Streptomyces coelicolor SCO1178, DUF4440 domain-containing protein

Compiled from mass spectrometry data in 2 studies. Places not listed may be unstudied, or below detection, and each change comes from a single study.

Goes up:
- Streptomyces coelicolor colonies grown on SFM agar | strain 2H1I vs wild type | quantified only in 2H1I (n=3)
- Streptomyces coelicolor colonies grown on SFM agar | strain 9H1A vs wild type | quantified only in 9H1A (n=3)
- Streptomyces coelicolor colonies grown on SFM agar | strain 9H1B vs wild type | quantified only in 9H1B (n=3)
- Streptomyces coelicolor A3(2) scbA deletion strains grown on solid 79NG medium | atrA overexpression vs empty vector, both in scbA deletion strain, 27 h | 120× (n=3)